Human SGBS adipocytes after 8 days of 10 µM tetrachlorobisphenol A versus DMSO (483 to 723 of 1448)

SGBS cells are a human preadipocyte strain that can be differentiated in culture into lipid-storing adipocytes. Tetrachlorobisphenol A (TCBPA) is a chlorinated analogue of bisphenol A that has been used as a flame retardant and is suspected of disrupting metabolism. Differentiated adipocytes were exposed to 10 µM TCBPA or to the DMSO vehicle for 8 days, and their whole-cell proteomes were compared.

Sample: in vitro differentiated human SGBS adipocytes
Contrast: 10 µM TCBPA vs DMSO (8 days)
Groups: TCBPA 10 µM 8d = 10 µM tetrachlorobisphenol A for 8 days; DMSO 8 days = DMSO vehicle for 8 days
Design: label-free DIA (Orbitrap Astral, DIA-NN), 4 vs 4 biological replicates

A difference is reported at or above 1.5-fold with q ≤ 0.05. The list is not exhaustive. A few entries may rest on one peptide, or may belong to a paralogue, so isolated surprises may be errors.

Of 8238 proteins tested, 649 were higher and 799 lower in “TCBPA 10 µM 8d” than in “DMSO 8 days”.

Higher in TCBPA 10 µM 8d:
MB21D2 (Nucleotidyltransferase MB21D2) [Q8IYB1]: 2×, q=0.0005; OBI1 (ORC ubiquitin ligase 1) [Q5W0B1]: 2×, q=0.02; DCUN1D4 (DCN1-like protein 4) [Q92564]: 2×, q=7e-05; OGFOD1 (Prolyl 3-hydroxylase OGFOD1) [Q8N543]: 2×, q=0.0001; POSTN (Periostin) [Q15063]: 2×, q=4e-06; VCAN (Versican core protein) [P13611]: 2×, q=4e-05; ASB1 (Ankyrin repeat and SOCS box protein 1) [Q9Y576]: 2×, q=0.003; FBXO27 (F-box only protein 27) [Q8NI29]: 2×, q=0.02; FAM3C (Protein FAM3C) [Q92520]: 2×, q=0.0002; RIOX1 (Ribosomal oxygenase 1) [Q9H6W3]: 2×, q=0.0009; B4GALT4 (Beta-1,4-galactosyltransferase 4) [O60513]: 2×, q=0.0002; CPT1A (Carnitine O-palmitoyltransferase 1, liver isoform) [P50416]: 2×, q=3e-05; PDGFRA (Platelet-derived growth factor receptor alpha) [P16234]: 2×, q=0.006; MGP (Matrix Gla protein) [P08493]: 2×, q=0.004; SLC1A4 (Neutral amino acid transporter A) [P43007]: 2×, q=0.0001; TNFRSF10A (Tumor necrosis factor receptor superfamily member 10A) [O00220]: 2×, q=0.02; ZBTB40 (Zinc finger and BTB domain-containing protein 40) [Q9NUA8]: 2×, q=0.004; ANKRD46 (Ankyrin repeat domain-containing protein 46) [Q86W74]: 2×, q=0.01; NDUFAF4 (NADH dehydrogenase [ubiquinone] 1 alpha subcomplex assembly factor 4) [Q9P032]: 1.9×, q=4e-07; POLRMT (DNA-directed RNA polymerase, mitochondrial) [O00411]: 1.9×, q=1e-05; CSGALNACT2 (Chondroitin sulfate N-acetylgalactosaminyltransferase 2) [Q8N6G5]: 1.9×, q=0.04; MAFG (Transcription factor MafG) [O15525]: 1.9×, q=0.02; NOL7 (U3 small nucleolar RNA-associated protein NOL7) [Q9UMY1]: 1.9×, q=0.0005; SYNGR2 (Synaptogyrin-2) [O43760]: 1.9×, q=3e-06.
SIAH1 (E3 ubiquitin-protein ligase SIAH1) [Q8IUQ4]: 1.9×, q=0.01; HEG1 (Protein HEG homolog 1) [Q9ULI3]: 1.9×, q=0.04; ZNF830 (Zinc finger protein 830) [Q96NB3]: 1.9×, q=0.007; POLD3 (DNA polymerase delta subunit 3) [Q15054]: 1.9×, q=0.02; TMEM209 (Transmembrane protein 209) [Q96SK2]: 1.9×, q=1e-05; SLC7A5 (Large neutral amino acids transporter small subunit 1) [Q01650]: 1.9×, q=3e-05; SLC25A25 (Mitochondrial adenyl nucleotide antiporter SLC25A25) [Q6KCM7]: 1.9×, q=0.0002; PRRC1 (Protein PRRC1) [Q96M27]: 1.9×, q=7e-06; NAT9 (Alpha/beta-tubulin-N-acetyltransferase 9) [Q9BTE0]: 1.9×, q=0.04; OSBPL6 (Oxysterol-binding protein-related protein 6) [Q9BZF3]: 1.9×, q=0.0003; TMEM41B (Transmembrane protein 41B) [Q5BJD5]: 1.9×, q=7e-05; CANT1 (Soluble calcium-activated nucleotidase 1) [Q8WVQ1]: 1.9×, q=4e-05; POR (NADPH--cytochrome P450 reductase) [P16435]: 1.9×, q=2e-05; DHRS13 (Dehydrogenase/reductase SDR family member 13) [Q6UX07]: 1.9×, q=0.002; TSR3 (18S rRNA aminocarboxypropyltransferase) [Q9UJK0]: 1.9×, q=0.01; NCOA7 (Nuclear receptor coactivator 7) [Q8NI08]: 1.9×, q=4e-05; LYSMD3 (LysM and putative peptidoglycan-binding domain-containing protein 3) [Q7Z3D4]: 1.9×, q=0.005; GRPEL2 (GrpE protein homolog 2, mitochondrial) [Q8TAA5]: 1.9×, q=0.005; FBXO33 (F-box only protein 33) [Q7Z6M2]: 1.9×, q=0.01; TMEM41A (Transmembrane protein 41A) [Q96HV5]: 1.9×, q=2e-05; NDUFAF2 (NADH dehydrogenase [ubiquinone] 1 alpha subcomplex assembly factor 2) [Q8N183]: 1.9×, q=3e-06; RIOK3 (Serine/threonine-protein kinase RIO3) [O14730]: 1.9×, q=5e-05; STMN1 (Stathmin) [P16949]: 1.9×, q=0.0001; STT3A (Dolichyl-diphosphooligosaccharide--protein glycosyltransferase subunit STT3A) [P46977]: 1.9×, q=2e-06.
RIOX2 (Ribosomal oxygenase 2) [Q8IUF8]: 1.9×, q=0.0004; SEC11A (Signal peptidase complex catalytic subunit SEC11A) [P67812]: 1.9×, q=3e-05; HYPK (Huntingtin-interacting protein K) [Q9NX55]: 1.9×, q=0.03; SIN3B (Paired amphipathic helix protein Sin3b) [O75182]: 1.9×, q=0.0002; RFNG (Beta-1,3-N-acetylglucosaminyltransferase radical fringe) [Q9Y644]: 1.9×, q=0.004; ATF6 (Cyclic AMP-dependent transcription factor ATF-6 alpha) [P18850]: 1.9×, q=0.0003; AGA (N(4)-(beta-N-acetylglucosaminyl)-L-asparaginase) [P20933]: 1.9×, q=0.001; CCDC90B (Coiled-coil domain-containing protein 90B, mitochondrial) [Q9GZT6]: 1.9×, q=0.0007; PARP14 (Protein mono-ADP-ribosyltransferase PARP14) [Q460N5]: 1.9×, q=0.0001; XPOT (Exportin-T) [O43592]: 1.9×, q=9e-07; CCDC91 (Coiled-coil domain-containing protein 91) [Q7Z6B0]: 1.9×, q=0.002; NHS (Actin remodeling regulator NHS) [Q6T4R5]: 1.9×, q=0.0005; TSPAN15 (Tetraspanin-15) [O95858]: 1.9×, q=0.003; ZNRD2 (Protein ZNRD2) [O60232]: 1.9×, q=0.008; THBS2 (Thrombospondin-2) [P35442]: 1.9×, q=0.001; CMSS1 (Protein CMSS1) [Q9BQ75]: 1.9×, q=0.0006; ITGA2 (Integrin alpha-2) [P17301]: 1.9×, q=6e-05; PPP1R3F (Protein phosphatase 1 regulatory subunit 3F) [Q6ZSY5]: 1.9×, q=0.0002; ARL4C (ADP-ribosylation factor-like protein 4C) [P56559]: 1.9×, q=0.02; SPCS3 (Signal peptidase complex subunit 3) [P61009]: 1.9×, q=2e-05; PTGIS (Prostacyclin synthase) [Q16647]: 1.9×, q=3e-06; BUD31 (Protein BUD31 homolog) [P41223]: 1.9×, q=4e-05; ADAMTSL1 (ADAMTS-like protein 1) [Q8N6G6]: 1.9×, q=8e-05; LAMTOR1 (Ragulator complex protein LAMTOR1) [Q6IAA8]: 1.9×, q=4e-05.
PCDHGA11 (Protocadherin gamma-A11) [Q9Y5H2]: 1.9×, q=0.003; CRIP1 (Cysteine-rich protein 1) [P50238]: 1.9×, q=0.001; GOLGA5 (Golgin subfamily A member 5) [Q8TBA6]: 1.9×, q=6e-07; GORASP2 (Golgi reassembly-stacking protein 2) [Q9H8Y8]: 1.8×, q=5e-06; SARM1 (NAD(+) hydrolase SARM1) [Q6SZW1]: 1.8×, q=0.002; TBPL1 (TATA box-binding protein-like 1) [P62380]: 1.8×, q=0.02; RNF185 (E3 ubiquitin-protein ligase RNF185) [Q96GF1]: 1.8×, q=0.0004; SMURF2 (E3 ubiquitin-protein ligase SMURF2) [Q9HAU4]: 1.8×, q=0.0002; FKBP11 (Peptidyl-prolyl cis-trans isomerase FKBP11) [Q9NYL4]: 1.8×, q=0.0002; INSR (Insulin receptor) [P06213]: 1.8×, q=3e-05; TNFRSF21 (Tumor necrosis factor receptor superfamily member 21) [O75509]: 1.8×, q=0.004; MAP1LC3B2/MAP1LC3B (Microtubule-associated protein 1 light chain 3 beta 2) [A6NCE7]: 1.8×, q=0.008; FMC1 (Protein FMC1 homolog) [Q96HJ9]: 1.8×, q=1e-05; SLIT2 (Slit homolog 2 protein) [O94813]: 1.8×, q=0.004; CAMKK1 (Calcium/calmodulin-dependent protein kinase kinase 1) [Q8N5S9]: 1.8×, q=0.0005; SLC39A14 (Metal cation symporter ZIP14) [Q15043]: 1.8×, q=8e-05; SLC2A10 (Solute carrier family 2, facilitated glucose transporter member 10) [O95528]: 1.8×, q=0.008; DNLZ (DNL-type zinc finger protein) [Q5SXM8]: 1.8×, q=0.02; SETD7 (Histone-lysine N-methyltransferase SETD7) [Q8WTS6]: 1.8×, q=0.0001; PHLDA2 (Pleckstrin homology-like domain family A member 2) [Q53GA4]: 1.8×, q=0.0003; CIAO2A (Cytosolic iron-sulfur assembly component 2A) [Q9H5X1]: 1.8×, q=0.0007; SPCS2 (Signal peptidase complex subunit 2) [Q15005]: 1.8×, q=1e-05; BACH1 (Transcription regulator protein BACH1) [O14867]: 1.8×, q=0.003; ERI1 (3'-5' exoribonuclease 1) [Q8IV48]: 1.8×, q=0.0001.
GNL3 (Guanine nucleotide-binding protein-like 3) [Q9BVP2]: 1.8×, q=2e-05; FAM13A (Protein FAM13A) [O94988]: 1.8×, q=0.005; MGAT5 (Alpha-1,6-mannosylglycoprotein 6-beta-N-acetylglucosaminyltransferase A) [Q09328]: 1.8×, q=0.004; USP11 (Ubiquitin carboxyl-terminal hydrolase 11) [P51784]: 1.8×, q=7e-06; TPBG (Trophoblast glycoprotein) [Q13641]: 1.8×, q=0.001; IFI16 (Gamma-interferon-inducible protein 16) [Q16666]: 1.8×, q=0.0003; E2F3 (Transcription factor E2F3) [O00716]: 1.8×, q=0.05; CBX4 (E3 SUMO-protein ligase CBX4) [O00257]: 1.8×, q=0.004; Q6ZSR9 (Uncharacterized protein FLJ45252): 1.8×, q=3e-06; SPHK1 (Sphingosine kinase 1) [Q9NYA1]: 1.8×, q=0.006; EIF5 (Eukaryotic translation initiation factor 5) [P55010]: 1.8×, q=7e-07; SEC61A1 (Protein transport protein Sec61 subunit alpha isoform 1) [P61619]: 1.8×, q=8e-06; TBC1D2 (TBC1 domain family member 2A) [Q9BYX2]: 1.8×, q=0.0007; OGA (Protein O-GlcNAcase) [O60502]: 1.8×, q=3e-05; CFDP1 (Craniofacial development protein 1) [Q9UEE9]: 1.8×, q=0.001; SH3BP4 (SH3 domain-binding protein 4) [Q9P0V3]: 1.8×, q=0.0001; LPL (Lipoprotein lipase) [P06858]: 1.8×, q=0.008; MEST (Mesoderm-specific transcript homolog protein) [Q5EB52]: 1.8×, q=3e-06; TBC1D20 (TBC1 domain family member 20) [Q96BZ9]: 1.8×, q=4e-06; ATF6B (Cyclic AMP-dependent transcription factor ATF-6 beta) [Q99941]: 1.8×, q=0.001; SETX (Probable helicase senataxin) [Q7Z333]: 1.8×, q=0.009; EVC (EvC complex member EVC) [P57679]: 1.8×, q=0.01; BLOC1S2 (Biogenesis of lysosome-related organelles complex 1 subunit 2) [Q6QNY1]: 1.8×, q=0.03; TTC39B (Tetratricopeptide repeat protein 39B) [Q5VTQ0]: 1.8×, q=8e-06.

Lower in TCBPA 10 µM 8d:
ZDHHC24 (Probable palmitoyltransferase ZDHHC24) [Q6UX98]: 2.2×, q=0.001; GLIPR1 (Glioma pathogenesis-related protein 1) [P48060]: 2.2×, q=0.0001; AAMDC (Mth938 domain-containing protein) [Q9H7C9]: 2.2×, q=3e-06; PEDS1 (Plasmanylethanolamine desaturase 1) [A5PLL7]: 2.2×, q=5e-06; ELOVL5 (Very long chain fatty acid elongase 5) [Q9NYP7]: 2.2×, q=8e-05; DGAT2 (Diacylglycerol O-acyltransferase 2) [Q96PD7]: 2.2×, q=6e-07; SDF2 (Stromal cell-derived factor 2) [Q99470]: 2.2×, q=2e-06; ALG3 (Dol-P-Man:Man(5)GlcNAc(2)-PP-Dol alpha-1,3-mannosyltransferase) [Q92685]: 2.2×, q=3e-06; NUDT12 (NAD-capped RNA hydrolase NUDT12) [Q9BQG2]: 2.2×, q=6e-06; SLC35E2B (Solute carrier family 35 member E2B) [P0CK96]: 2.2×, q=0.002; TSPAN31 (Tetraspanin-31) [Q12999]: 2.2×, q=0.0003; PLXNA3 (Plexin-A3) [P51805]: 2.2×, q=3e-05; PIGV (GPI alpha-1,6-mannosyltransferase 2) [Q9NUD9]: 2.2×, q=0.002; PLXND1 (Plexin-D1) [Q9Y4D7]: 2.2×, q=2e-05; SLC35F5 (Solute carrier family 35 member F5) [Q8WV83]: 2.1×, q=0.008; PPARG (Peroxisome proliferator-activated receptor gamma) [P37231]: 2.1×, q=3e-06; FADS2 (Acyl-CoA 6-desaturase) [O95864]: 2.1×, q=1e-07; GPC6 (Glypican-6) [Q9Y625]: 2.1×, q=5e-06; NR2F6 (Nuclear receptor subfamily 2 group F member 6) [P10588]: 2.1×, q=0.0002; SIRT4 (NAD-dependent protein lipoamidase sirtuin-4, mitochondrial) [Q9Y6E7]: 2.1×, q=0.02; TMT1B (Thiol S-methyltransferase TMT1B) [Q6UX53]: 2.1×, q=0.0002; MTG2 (Mitochondrial ribosome-associated GTPase 2) [Q9H4K7]: 2.1×, q=7e-05; FASTKD3 (FAST kinase domain-containing protein 3, mitochondrial) [Q14CZ7]: 2.1×, q=0.0004; ZBED1 (E3 SUMO-protein ligase ZBED1) [O96006]: 2.1×, q=0.0009; OMA1 (Metalloendopeptidase OMA1, mitochondrial) [Q96E52]: 2.1×, q=2e-06; MAP3K6 (Mitogen-activated protein kinase kinase kinase 6) [O95382]: 2.1×, q=0.0003; AGPAT3 (1-acyl-sn-glycerol-3-phosphate acyltransferase gamma) [Q9NRZ7]: 2.1×, q=2e-06.
TBC1D4 (TBC1 domain family member 4) [O60343]: 2.1×, q=6e-07; ALG10 (Dol-P-Glc:Glc(2)Man(9)GlcNAc(2)-PP-Dol alpha-1,2-glucosyltransferase) [Q5BKT4]: 2.1×, q=7e-05; SLC18B1 (MFS-type transporter SLC18B1) [Q6NT16]: 2.1×, q=0.003; SLC29A1 (Equilibrative nucleoside transporter 1) [Q99808]: 2.1×, q=0.0003; DDHD1 (Phospholipase DDHD1) [Q8NEL9]: 2.1×, q=0.0001; FAM219B (Protein FAM219B) [Q5XKK7]: 2.1×, q=9e-05; TMBIM6 (Bax inhibitor 1) [P55061]: 2.1×, q=0.0002; CSPG4 (Chondroitin sulfate proteoglycan 4) [Q6UVK1]: 2.1×, q=7e-07; RAVER2 (Ribonucleoprotein PTB-binding 2) [Q9HCJ3]: 2.1×, q=0.01; ESS2 (Splicing factor ESS-2 homolog) [Q96DF8]: 2.1×, q=0.004; LVRN (Aminopeptidase Q) [Q6Q4G3]: 2.1×, q=0.0007; CELF2 (CUGBP Elav-like family member 2) [O95319]: 2.1×, q=5e-05; FZD2 (Frizzled-2) [Q14332]: 2.1×, q=0.001; COL4A3 (Collagen alpha-3(IV) chain) [Q01955]: 2.1×, q=0.0003; LMF2 (Lipase maturation factor 2) [Q9BU23]: 2.1×, q=5e-06; HOMEZ (Homeobox and leucine zipper protein Homez) [Q8IX15]: 2.1×, q=0.03; LRRC8E (Volume-regulated anion channel subunit LRRC8E) [Q6NSJ5]: 2.1×, q=0.03; ABCA2 (ATP-binding cassette sub-family A member 2) [Q9BZC7]: 2.1×, q=6e-05; LRPAP1 (Alpha-2-macroglobulin receptor-associated protein) [P30533]: 2.1×, q=2e-06; KANK1 (KN motif and ankyrin repeat domain-containing protein 1) [Q14678]: 2.1×, q=0.0002; CDK2 (Cyclin-dependent kinase 2) [P24941]: 2.1×, q=6e-05; CFH (Complement factor H) [P08603]: 2.1×, q=0.002; ATP13A3 (Polyamine-transporting ATPase 13A3) [Q9H7F0]: 2×, q=0.0003; STAT5A (Signal transducer and activator of transcription 5A) [P42229]: 2×, q=2e-06; FGD3 (FYVE, RhoGEF and PH domain-containing protein 3) [Q5JSP0]: 2×, q=0.003; ADAMTSL4 (ADAMTS-like protein 4) [Q6UY14]: 2×, q=0.0006; SPARC (SPARC) [P09486]: 2×, q=6e-05.
IRAG1 (Inositol 1,4,5-triphosphate receptor associated 1) [Q9Y6F6]: 2×, q=0.02; MCM3 (DNA replication licensing factor MCM3) [P25205]: 2×, q=0.0003; TYRO3 (Tyrosine-protein kinase receptor TYRO3) [Q06418]: 2×, q=7e-06; NDUFAF1 (Complex I intermediate-associated protein 30, mitochondrial) [Q9Y375]: 2×, q=5e-05; CTSF (Cathepsin F) [Q9UBX1]: 2×, q=0.007; RALGAPA2 (Ral GTPase-activating protein subunit alpha-2) [Q2PPJ7]: 2×, q=5e-06; ATP1B1 (Sodium/potassium-transporting ATPase subunit beta-1) [P05026]: 2×, q=0.003; SLC16A7 (Monocarboxylate transporter 2) [O60669]: 2×, q=1e-06; BNIP3L (BCL2/adenovirus E1B 19 kDa protein-interacting protein 3-like) [O60238]: 2×, q=0.0002; MFSD14A (Hippocampus abundant transcript 1 protein) [Q96MC6]: 2×, q=0.002; CEBPB (CCAAT/enhancer-binding protein beta) [P17676]: 2×, q=3e-05; TNPO2 (Transportin-2) [O14787]: 2×, q=6e-07; CAP2 (Adenylyl cyclase-associated protein 2) [P40123]: 2×, q=3e-07; MTARC1 (Mitochondrial amidoxime-reducing component 1) [Q5VT66]: 2×, q=6e-07; RBPMS (RNA-binding protein with multiple splicing) [Q93062]: 2×, q=8e-05; SOD3 (Extracellular superoxide dismutase [Cu-Zn]) [P08294]: 2×, q=2e-05; PKLR (Pyruvate kinase PKLR) [P30613]: 2×, q=0.0003; C22orf39 (Synaptic plasticity regulator PANTS) [Q6P5X5]: 2×, q=0.02; FADS3 (Fatty acid desaturase 3) [Q9Y5Q0]: 2×, q=2e-06; STON1 (Stonin-1) [Q9Y6Q2]: 2×, q=0.0002; IFT25 (Intraflagellar transport protein 25 homolog) [Q9Y547]: 2×, q=0.002; MTRR (Methionine synthase reductase) [Q9UBK8]: 2×, q=0.0001; NADK (NAD kinase) [O95544]: 2×, q=8e-05; CRYAB (Alpha-crystallin B chain) [P02511]: 2×, q=9e-05; MCRIP2 (MAPK regulated corepressor interacting protein 2) [Q9BUT9]: 2×, q=0.005; FOXO1 (Forkhead box protein O1) [Q12778]: 2×, q=0.0003; MPDZ (Multiple PDZ domain protein) [O75970]: 2×, q=1e-05.
PRMT7 (Protein arginine N-methyltransferase 7) [Q9NVM4]: 2×, q=0.002; CA12 (Carbonic anhydrase 12) [O43570]: 2×, q=0.0005; ALDOC (Fructose-bisphosphate aldolase C) [P09972]: 2×, q=3e-06; PRKN (E3 ubiquitin-protein ligase parkin) [O60260]: 2×, q=0.0004; HSPA2 (Heat shock-related 70 kDa protein 2) [P54652]: 2×, q=2e-06; KLHDC3 (Kelch domain-containing protein 3) [Q9BQ90]: 2×, q=0.0003; POGLUT1 (Protein O-glucosyltransferase 1) [Q8NBL1]: 2×, q=6e-07; DNAJC1 (DnaJ homolog subfamily C member 1) [Q96KC8]: 2×, q=6e-05; FLYWCH2 (FLYWCH family member 2) [Q96CP2]: 2×, q=2e-05; DERPC (Decreased expression in renal and prostate cancer protein) [P0CG12]: 2×, q=0.003; GGT1 (Glutathione hydrolase 1 proenzyme) [P19440]: 2×, q=0.008; ACHE (Acetylcholinesterase) [P22303]: 2×, q=2e-05; NRAC (Nutritionally-regulated adipose and cardiac enriched protein homolog) [Q8N912]: 2×, q=0.0009; TMEM39B (Transmembrane protein 39B) [Q9GZU3]: 2×, q=0.02; MMP19 (Matrix metalloproteinase-19) [Q99542]: 2×, q=0.02; NMB (Neuromedin-B) [P08949]: 2×, q=0.03; MINPP1 (Multiple inositol polyphosphate phosphatase 1) [Q9UNW1]: 2×, q=1e-06; MFSD6 (Major facilitator superfamily domain-containing protein 6) [Q6ZSS7]: 2×, q=0.0007; SLC1A3 (Excitatory amino acid transporter 1) [P43003]: 2×, q=0.005; DHX15 (ATP-dependent RNA helicase DHX15) [O43143]: 2×, q=6e-07; CDKN2C (Cyclin-dependent kinase 4 inhibitor C) [P42773]: 1.9×, q=0.0006; OGDHL (2-oxoglutarate dehydrogenase-like, mitochondrial) [Q9ULD0]: 1.9×, q=0.02; PID1 (PTB-containing, cubilin and LRP1-interacting protein) [Q7Z2X4]: 1.9×, q=0.0008; SLC25A35 (Solute carrier family 25 member 35) [Q3KQZ1]: 1.9×, q=6e-07; TMEM150A (Transmembrane protein 150A) [Q86TG1]: 1.9×, q=0.02; B3GLCT (Beta-1,3-glucosyltransferase) [Q6Y288]: 1.9×, q=2e-05; NAT8L (N-acetylaspartate synthetase) [Q8N9F0]: 1.9×, q=3e-05.
PYGM (Glycogen phosphorylase, muscle form) [P11217]: 1.9×, q=7e-07; SP3 (Transcription factor Sp3) [Q02447]: 1.9×, q=0.04; CKB (Creatine kinase B-type) [P12277]: 1.9×, q=1e-06; PHLDB1 (Pleckstrin homology-like domain family B member 1) [Q86UU1]: 1.9×, q=3e-06; COL12A1 (Collagen alpha-1(XII) chain) [Q99715]: 1.9×, q=3e-05; SVIL (Supervillin) [O95425]: 1.9×, q=1e-05; SULT1A2 (Sulfotransferase 1A2) [P50226]: 1.9×, q=0.0005; SPTBN2 (Spectrin beta chain, non-erythrocytic 2) [O15020]: 1.9×, q=0.01; BLTP1 (Bridge-like lipid transfer protein family member 1) [Q2LD37]: 1.9×, q=3e-06; KDM8 (Bifunctional peptidase and arginyl-hydroxylase JMJD5) [Q8N371]: 1.9×, q=0.002; GPC4 (Glypican-4) [O75487]: 1.9×, q=2e-05; SLC4A4 (Electrogenic sodium bicarbonate cotransporter 1) [Q9Y6R1]: 1.9×, q=3e-05; RSC1A1 (Regulatory solute carrier protein family 1 member 1) [Q92681]: 1.9×, q=0.0003.